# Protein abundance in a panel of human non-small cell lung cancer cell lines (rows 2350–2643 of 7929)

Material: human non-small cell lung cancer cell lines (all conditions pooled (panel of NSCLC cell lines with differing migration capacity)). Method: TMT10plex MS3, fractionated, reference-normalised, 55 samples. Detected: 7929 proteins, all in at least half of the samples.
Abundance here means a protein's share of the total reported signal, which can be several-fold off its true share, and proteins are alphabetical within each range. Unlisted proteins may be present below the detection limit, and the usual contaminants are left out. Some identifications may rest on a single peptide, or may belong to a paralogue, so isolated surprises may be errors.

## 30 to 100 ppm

| gene | description |
| --- | --- |
| AAAS | Aladin |
| AAGAB | Alpha- and gamma-adaptin-binding protein p34 |
| AAMDC | Mth938 domain-containing protein |
| AAMP | Angio-associated migratory cell protein |
| ABR | Active breakpoint cluster region-related protein |
| ACSL3 | Fatty acid CoA ligase Acsl3 |
| ACYP1 | Acylphosphatase-1 |
| ADISSP | Adipose-secreted signaling protein |
| AKAP8L | A-kinase anchor protein 8-like |
| ALDH3A2 | Aldehyde dehydrogenase family 3 member A2 |
| ANKRD17 | Ankyrin repeat domain-containing protein 17 |
| AP2S1 | AP-2 complex subunit sigma |
| APPL2 | DCC-interacting protein 13-beta |
| ARFGEF2 | Brefeldin A-inhibited guanine nucleotide-exchange protein 2 |
| ARHGAP35 | Rho GTPase-activating protein 35 |
| ARHGEF7 | Rho guanine nucleotide exchange factor 7 |
| ARL8B | ADP-ribosylation factor-like protein 8B |
| ARMC1 | Armadillo repeat-containing protein 1 |
| ASMTL | Probable bifunctional dTTP/UTP pyrophosphatase/methyltransferase protein |
| ATP6V1H | V-type proton ATPase subunit H |
| B2M | Beta-2-microglobulin |
| BACC1 | BPTF-associated chromatin complex component 1 |
| BCAT2 | Branched-chain-amino-acid aminotransferase, mitochondrial |
| BLOC1S1 | Biogenesis of lysosome-related organelles complex 1 subunit 1 |
| BRK1 | Protein BRICK1 |
| C11orf68 | UPF0696 protein C11orf68 |
| C17orf75 | Protein Njmu-R1 |
| CASP7 | Caspase-7 |
| CBFB | Core-binding factor subunit beta |
| CCDC93 | Coiled-coil domain-containing protein 93 |
| CDK5 | Cyclin-dependent kinase 5 |
| CEP131 | Centrosomal protein of 131 kDa |
| CEP170B | Centrosomal protein of 170 kDa protein B |
| CHD8 | Chromodomain-helicase-DNA-binding protein 8 |
| CHID1 | Chitinase domain-containing protein 1 |
| CHMP2A | Charged multivesicular body protein 2a |
| CIRBP | Cold-inducible RNA-binding protein |
| CLASP2 | CLIP-associating protein 2 |
| CMTR1 | Cap-specific mRNA (nucleoside-2'-O-)-methyltransferase 1 |
| CNOT3 | CCR4-NOT transcription complex subunit 3 |
| CNOT9 | CCR4-NOT transcription complex subunit 9 |
| COG1 | Conserved oligomeric Golgi complex subunit 1 |
| COG3 | Conserved oligomeric Golgi complex subunit 3 |
| COQ9 | Ubiquinone biosynthesis protein COQ9, mitochondrial |
| CRAT | Carnitine O-acetyltransferase |
| CTSH | Pro-cathepsin H |
| CTTNBP2NL | CTTNBP2 N-terminal-like protein |
| CUTA | Protein CutA |
| CUX1 | Homeobox protein cut-like 1 |
| DCP1A | mRNA-decapping enzyme 1A |
| DECR2 | Peroxisomal 2,4-dienoyl-CoA reductase [(3E)-enoyl-CoA-producing] |
| DLG1 | Disks large homolog 1 |
| DLGAP4 | Disks large-associated protein 4 |
| DLGAP5 | Disks large-associated protein 5 |
| DNAJC10 | DnaJ homolog subfamily C member 10 |
| DNAJC9 | DnaJ homolog subfamily C member 9 |
| DNM1 | Dynamin-1 |
| DNPH1 | 5-hydroxymethyl-dUMP N-hydrolase |
| DPM1 | Dolichol-phosphate mannosyltransferase subunit 1 |
| DYNLRB1 | Dynein light chain roadblock-type 1 |
| EFL1 | Elongation factor-like GTPase 1 |
| EHBP1 | EH domain-binding protein 1 |
| EHMT1 | Histone-lysine N-methyltransferase EHMT1 |
| EIF2B2 | Translation initiation factor eIF2B subunit beta |
| EIF2B5 | Translation initiation factor eIF2B subunit epsilon |
| EIF4H | Eukaryotic translation initiation factor 4H |
| EIPR1 | EARP and GARP complex-interacting protein 1 |
| ELP2 | Elongator complex protein 2 |
| EMC8 | ER membrane protein complex subunit 8 |
| ENOPH1 | Enolase-phosphatase E1 |
| EPB41L3 | Band 4.1-like protein 3 |
| EPCAM | Epithelial cell adhesion molecule |
| EPHX1 | Epoxide hydrolase 1 |
| ERGIC1 | Endoplasmic reticulum-Golgi intermediate compartment protein 1 |
| ESRP1 | Epithelial splicing regulatory protein 1 |
| EXOC1 | Exocyst complex component 1 |
| EXOC3 | Exocyst complex component 3 |
| EXOSC4 | Exosome complex component RRP41 |
| EXOSC9 | Exosome complex component RRP45 |
| FAM177A1 | Protein FAM177A1 |
| FAM98A | Protein FAM98A |
| FBXO22 | F-box only protein 22 |
| FDX1 | Adrenodoxin, mitochondrial |
| FLOT2 | Flotillin-2 |
| FNTB | Protein farnesyltransferase subunit beta |
| FYCO1 | FYVE and coiled-coil domain-containing protein 1 |
| GID8 | Glucose-induced degradation protein 8 homolog |
| GINS3 | DNA replication complex GINS protein PSF3 |
| GLA | Alpha-galactosidase A |
| GNG12 | Guanine nucleotide-binding protein G(I)/G(S)/G(O) subunit gamma-12 |
| GOLIM4 | Golgi integral membrane protein 4 |
| GTF2B | Transcription initiation factor IIB |
| GTF2E2 | Transcription initiation factor IIE subunit beta |
| GTF2F1 | General transcription factor IIF subunit 1 |
| GUK1 | Guanylate kinase |
| GYS1 | Glycogen [starch] synthase, muscle |
| HDDC2 | 5'-deoxynucleotidase HDDC2 |
| HGH1 | Protein HGH1 homolog |
| HMMR | Hyaluronan mediated motility receptor |
| HOMER3 | Homer protein homolog 3 |
| HSD17B8 | (3R)-3-hydroxyacyl-CoA dehydrogenase |
| HSPG2 | Basement membrane-specific heparan sulfate proteoglycan core protein |
| IAH1 | Isoamyl acetate-hydrolyzing esterase 1 homolog |
| IFT27 | Intraflagellar transport protein 27 homolog |
| INPP4B | Inositol polyphosphate 4-phosphatase type II |
| INTS1 | Integrator complex subunit 1 |
| IRF2BP2 | Interferon regulatory factor 2-binding protein 2 |
| ISY1 | Pre-mRNA-splicing factor ISY1 homolog |
| ITSN1 | Intersectin-1 |
| KIF3A | Kinesin-like protein KIF3A |
| KIFC1 | Kinesin-like protein KIFC1 |
| KLC4 | Kinesin light chain 4 |
| KPNA3 | Importin subunit alpha-4 |
| KYNU | Kynureninase |
| LACTB | Serine beta-lactamase-like protein LACTB, mitochondrial |
| LAMA3 | Laminin subunit alpha-3 |
| LAMB2 | Laminin subunit beta-2 |
| LARP7 | La-related protein 7 |
| LARS2 | Leucine--tRNA ligase, mitochondrial |
| LGMN | Legumain |
| LRRC20 | Leucine-rich repeat-containing protein 20 |
| LSM3 | U6 snRNA-associated Sm-like protein LSm3 |
| MACROD1 | ADP-ribose glycohydrolase MACROD1 |
| MAGOH | Protein mago nashi homolog |
| MAK16 | Protein MAK16 homolog |
| MAP2K6 | Dual specificity mitogen-activated protein kinase kinase 6 |
| MAPK14 | Mitogen-activated protein kinase 14 |
| MED1 | Mediator of RNA polymerase II transcription subunit 1 |
| MED29 | Mediator of RNA polymerase II transcription subunit 29 |
| MID1 | E3 ubiquitin-protein ligase Midline-1 |
| MIDEAS | Mitotic deacetylase-associated SANT domain protein |
| MIOS | GATOR2 complex protein MIOS |
| MLEC | Malectin |
| MMAB | Corrinoid adenosyltransferase MMAB |
| MMS19 | MMS19 nucleotide excision repair protein homolog |
| MPI | Mannose-6-phosphate isomerase |
| MRPL33 | Large ribosomal subunit protein bL33m |
| MRPL50 | Large ribosomal subunit protein mL50 |
| MRPL53 | Large ribosomal subunit protein mL53 |
| MRPS30 | Large ribosomal subunit protein mL65 |
| MRPS34 | Small ribosomal subunit protein mS34 |
| MTCH2 | Mitochondrial carrier homolog 2 |
| MTDH | Protein LYRIC |
| MTIF2 | Translation initiation factor IF-2, mitochondrial |
| MUC5AC | Mucin-5AC |
| MYL6B | Myosin light chain 6B |
| NADK2 | NAD kinase 2, mitochondrial |
| NBAS | NBAS subunit of NRZ tethering complex |
| NDC80 | Kinetochore protein NDC80 homolog |
| NDUFB4 | NADH dehydrogenase [ubiquinone] 1 beta subcomplex subunit 4 |
| NDUFB9 | NADH dehydrogenase [ubiquinone] 1 beta subcomplex subunit 9 |
| NDUFS2 | NADH dehydrogenase [ubiquinone] iron-sulfur protein 2, mitochondrial |
| NEDD1 | Protein NEDD1 |
| NEK7 | Serine/threonine-protein kinase Nek7 |
| NELFA | Negative elongation factor A |
| NELFB | Negative elongation factor B |
| NELFCD | Negative elongation factor C/D |
| NENF | Neudesin |
| NFYC | Nuclear transcription factor Y subunit gamma |
| NLE1 | Notchless protein homolog 1 |
| NOP53 | Ribosome biogenesis protein NOP53 |
| NSUN5 | 28S rRNA (cytosine-C(5))-methyltransferase |
| NUBPL | Iron-sulfur cluster transfer protein NUBPL |
| NUDCD2 | NudC domain-containing protein 2 |
| NUDT19 | Acyl-coenzyme A diphosphatase NUDT19 |
| NUP43 | Nucleoporin Nup43 |
| NUP58 | Nucleoporin p58/p45 |
| OCRL | Inositol polyphosphate 5-phosphatase OCRL |
| OPTN | Optineurin |
| ORC2 | Origin recognition complex subunit 2 |
| PANK4 | 4'-phosphopantetheine phosphatase |
| PATL1 | Protein PAT1 homolog 1 |
| PCCB | Propionyl-CoA carboxylase beta chain, mitochondrial |
| PCID2 | PCI domain-containing protein 2 |
| PDP1 | [Pyruvate dehydrogenase [acetyl-transferring]]-phosphatase 1, mitochondrial |
| PDPK2P | Putative 3-phosphoinositide-dependent protein kinase 2 |
| PDPR | Pyruvate dehydrogenase phosphatase regulatory subunit, mitochondrial |
| PDS5B | Sister chromatid cohesion protein PDS5 homolog B |
| PEF1 | Peflin |
| PGGT1B | Geranylgeranyl transferase type-1 subunit beta |
| PHLDB2 | Pleckstrin homology-like domain family B member 2 |
| PIK3C2A | Phosphatidylinositol 4-phosphate 3-kinase C2 domain-containing subunit alpha |
| PIN4 | Peptidyl-prolyl cis-trans isomerase NIMA-interacting 4 |
| PIP4K2C | Phosphatidylinositol 5-phosphate 4-kinase type-2 gamma |
| PLCG1 | 1-phosphatidylinositol 4,5-bisphosphate phosphodiesterase gamma-1 |
| PNKP | Bifunctional polynucleotide phosphatase/kinase |
| POGLUT3 | Protein O-glucosyltransferase 3 |
| POLR1A | DNA-directed RNA polymerase I subunit RPA1 |
| POLR1B | DNA-directed RNA polymerase I subunit RPA2 |
| PPHLN1 | Periphilin-1 |
| PPIP5K2 | Inositol hexakisphosphate and diphosphoinositol-pentakisphosphate kinase 2 |
| PPM1F | Protein phosphatase 1F |
| PPP1R10 | Serine/threonine-protein phosphatase 1 regulatory subunit 10 |
| PPP1R18 | Phostensin |
| PPP1R8 | Nuclear inhibitor of protein phosphatase 1 |
| PPP1R9B | Neurabin-2 |
| PPP2R2A | Serine/threonine-protein phosphatase 2A 55 kDa regulatory subunit B alpha isoform |
| PPP4R2 | Serine/threonine-protein phosphatase 4 regulatory subunit 2 |
| PPP6R3 | Serine/threonine-protein phosphatase 6 regulatory subunit 3 |
| PRKACA | cAMP-dependent protein kinase catalytic subunit alpha |
| PRKCD | Protein kinase C delta type |
| PRKD2 | Serine/threonine-protein kinase D2 |
| PRXL2A | Peroxiredoxin-like 2A |
| PSMD10 | 26S proteasome non-ATPase regulatory subunit 10 |
| PSME4 | Proteasome activator complex subunit 4 |
| PSMF1 | Proteasome inhibitor PI31 subunit |
| PTCD3 | Small ribosomal subunit protein mS39 |
| PTP4A2 | Protein tyrosine phosphatase type IVA 2 |
| PWP1 | Periodic tryptophan protein 1 homolog |
| PWP2 | Periodic tryptophan protein 2 homolog |
| RABEP2 | Rab GTPase-binding effector protein 2 |
| RABGGTA | Geranylgeranyl transferase type-2 subunit alpha |
| RABL3 | Rab-like protein 3 |
| RACGAP1 | Rac GTPase-activating protein 1 |
| RAF1 | RAF proto-oncogene serine/threonine-protein kinase |
| RAP2A | Ras-related protein Rap-2a |
| RBBP6 | E3 ubiquitin-protein ligase RBBP6 |
| RBM45 | RNA-binding protein 45 |
| RFC1 | Replication factor C subunit 1 |
| RHOG | Rho-related GTP-binding protein RhoG |
| RICTOR | Rapamycin-insensitive companion of mTOR |
| RNF113A | E3 ubiquitin-protein ligase RNF113A |
| RNF2 | E3 ubiquitin-protein ligase RING2 |
| RNF214 | RING finger protein 214 |
| RPIA | Ribose-5-phosphate isomerase |
| RPL36A | Large ribosomal subunit protein eL42 |
| RPRD1A | Regulation of nuclear pre-mRNA domain-containing protein 1A |
| RPS10 | Small ribosomal subunit protein eS10 |
| RSF1 | Remodeling and spacing factor 1 |
| RSRC2 | Arginine/serine-rich coiled-coil protein 2 |
| S100A10 | Protein S100-A10 |
| SARG | Specifically androgen-regulated gene protein |
| SDF2 | Stromal cell-derived factor 2 |
| SH2D4A | SH2 domain-containing protein 4A |
| SHC1 | SHC-transforming protein 1 |
| SIL1 | Nucleotide exchange factor SIL1 |
| SLC25A1 | Tricarboxylate transport protein, mitochondrial |
| SLC25A10 | Mitochondrial dicarboxylate carrier |
| SMAD3 | Mothers against decapentaplegic homolog 3 |
| SMAD4 | Mothers against decapentaplegic homolog 4 |
| SMARCA4 | SWI/SNF-related matrix-associated actin-dependent regulator of chromatin subfamily A member 4 |
| SMARCC1 | SWI/SNF complex subunit SMARCC1 |
| SMYD5 | Protein-lysine N-trimethyltransferase SMYD5 |
| SNAPIN | SNARE-associated protein Snapin |
| SNF8 | Vacuolar-sorting protein SNF8 |
| SNTB2 | Beta-2-syntrophin |
| SNX9 | Sorting nexin-9 |
| SPART | Spartin |
| SPAST | Spastin |
| SPEN | Msx2-interacting protein |
| SPINT2 | Kunitz-type protease inhibitor 2 |
| SPTBN2 | Spectrin beta chain, non-erythrocytic 2 |
| SRSF4 | Serine/arginine-rich splicing factor 4 |
| ST14 | Suppressor of tumorigenicity 14 protein |
| STAU2 | Double-stranded RNA-binding protein Staufen homolog 2 |
| STK4 | Serine/threonine-protein kinase 4 |
| STX7 | Syntaxin-7 |
| SULT1A1 | Sulfotransferase 1A1 |
| SUMF1 | Formylglycine-generating enzyme |
| TAB1 | TGF-beta-activated kinase 1 and MAP3K7-binding protein 1 |
| TACSTD2 | Tumor-associated calcium signal transducer 2 |
| TAF10 | Transcription initiation factor TFIID subunit 10 |
| TAF4 | Transcription initiation factor TFIID subunit 4 |
| TAF6 | Transcription initiation factor TFIID subunit 6 |
| TAOK3 | Serine/threonine-protein kinase TAO3 |
| TAX1BP1 | Tax1-binding protein 1 |
| TBL2 | Transducin beta-like protein 2 |
| TFIP11 | Tuftelin-interacting protein 11 |
| THUMPD3 | tRNA (guanine(6)-N(2))-methyltransferase THUMP3 |
| TOMM40 | Mitochondrial import receptor subunit TOM40 homolog |
| TPD52L1 | Tumor protein D53 |
| TPT1 | Translationally-controlled tumor protein |
| TRA2A | Transformer-2 protein homolog alpha |
| TRAPPC4 | Trafficking protein particle complex subunit 4 |
| TRUB1 | Pseudouridylate synthase TRUB1 |
| TSG101 | Tumor susceptibility gene 101 protein |
| TST | Thiosulfate sulfurtransferase |
| TTC4 | Tetratricopeptide repeat protein 4 |
| TUBG2 | Tubulin gamma-2 chain |
| UBA5 | Ubiquitin-like modifier-activating enzyme 5 |
| UBE2T | Ubiquitin-conjugating enzyme E2 T |
| UCK2 | Uridine-cytidine kinase 2 |
| UTP25 | U3 small nucleolar RNA-associated protein 25 homolog |
| VAPB | Vesicle-associated membrane protein-associated protein B/C |
| VPS28 | Vacuolar protein sorting-associated protein 28 homolog |
| WDR43 | WD repeat-containing protein 43 |
| WDR82 | WD repeat-containing protein 82 |
| YTHDF1 | YTH domain-containing family protein 1 |
| ZC3H11A | Zinc finger CCCH domain-containing protein 11A |
| ZC3H18 | Zinc finger CCCH domain-containing protein 18 |
| ZC3H4 | Zinc finger CCCH domain-containing protein 4 |
| ZNF598 | E3 ubiquitin-protein ligase ZNF598 |
| ZNF687 | Zinc finger protein 687 |
| ZW10 | Centromere/kinetochore protein zw10 homolog |